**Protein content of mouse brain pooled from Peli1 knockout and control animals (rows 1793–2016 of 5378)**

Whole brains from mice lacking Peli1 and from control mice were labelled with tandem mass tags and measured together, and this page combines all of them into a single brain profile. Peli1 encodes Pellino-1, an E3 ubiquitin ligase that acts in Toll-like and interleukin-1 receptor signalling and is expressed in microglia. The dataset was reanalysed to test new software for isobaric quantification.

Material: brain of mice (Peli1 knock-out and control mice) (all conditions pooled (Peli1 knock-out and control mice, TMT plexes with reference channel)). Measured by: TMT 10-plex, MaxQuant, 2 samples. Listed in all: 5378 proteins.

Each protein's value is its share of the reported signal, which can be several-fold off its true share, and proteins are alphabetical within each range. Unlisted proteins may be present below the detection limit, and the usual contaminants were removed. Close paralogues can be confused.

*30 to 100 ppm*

Abcb8
Abcd3
Acaca
Adgrb1
Ado
Ago2
Agpat1
Aip
Ajm1
Ak2
Akap7
Aldh18a1
Aldh3a2
Ank1
Api5
Arf6
Arfip2
Arhgef9
Armc6
Armt1
As3mt
Asl
Asns
Astn1
Atl2
Bag6
Bcs1l
Brsk1
Cacna1e
Ccar2
Ccdc6
Ccny
Cdc42bpa
Cep170
Chd4
Cisd3
Ckap4
Clint1
Cmpk2
Cnot1
Cnr1
Coro2a
Cpne4
Cpt1c
Creld1
Crocc
Csnk1g3
Ctnna1
Cyb5a
Cyb5r1
Daam1
Dazap1
Dcun1d1
Dhrs4
Diras1
Dnajb4
Dock4
Dtna
Dync1i2
Echdc1
Ecpas
Eif3e
Eif3f
Eif4g2
Elmo2
Emc1
Eml5/Eml6
Ephx1
Erh
Eri3
Exog
Fah
Fahd1
Fam162a
Fen1
Fgf12
Fkbp2
Fmnl2
Fry
Gde1
Gdpd1
Gga3
Ggt7
Glrx
Gnai3
Gstz1
H1-3
H2bu2/H2bc26/H2bc21
Hapln4
Hcn1
Heatr5b
Hsd17b12
Ighg2b
Impact
Impdh2
Ist1
Itgav
Kcnd2
Kif3b
Kpna1
Kpna3
Lcp1
Lrrc57
Magi2
Map2k6
Me2
Mmut
Mocs3
Mrps27
Mt-Cyb
Mtco1
Mtdh
Mtmr1
Nfu1
Nit1
Nit2
Nlgn3
Nln
Nomo1
Nploc4
Nrn1
Nt5c3a
Nucb1
Nudt2
Nup85
Nwd2
Opa3
Oscp1
Oxsr1
Pak2
Pcyt1a
Pex5l
Pfdn1
Pgm3
Pitpnb
Pitpnc1
Pitpnm2
Plch2
Plcl1
Pmpcb
Ppif
Ppp1cc
Ppp6c
Ppp6r2
Prelid3a
Prkag1
Prmt5
Prpf19
Psmd14
Psmd7
Ptges2
Ptprn2
Puf60
Rab22a
Rab4a
Rabl6
Rasgrf1
Rbbp4
Rbbp9
Rbm22
Rgs14
Rnf14
Rpl36a
Rplp1
Rps6ka2
Rras2
Rttn
Sdhc
Sdr39u1
Serpinb1a
Sh3kbp1
Sik3
Slc25a23
Slc25a51
Slc39a10
Smap2
Smc4
Smpd3
Sms
Smyd5
Snta1
Specc1
Srp54
Srrt
Ssbp1
Stat1
Strn4
Stt3a
Stub1
Stum
Stx7
Sumo2/Sumo3
Synj2bp
Tagln
Tanc2
Tbc1d10b
Tfam
Them4
Them6
Thrap3
Tiprl
Tjp2
Tmed2
Tmem64
Tmod1
Tnpo3
Tns3
Tpr
Trappc4
Tsg101
Tspan2
Tspan7
Txn2
Uba5
Ube2i
Ube2v2
Ufc1
Vcpip1
Vps18
Vps33a
Vps4b
Vps52
Wasl
Wdfy3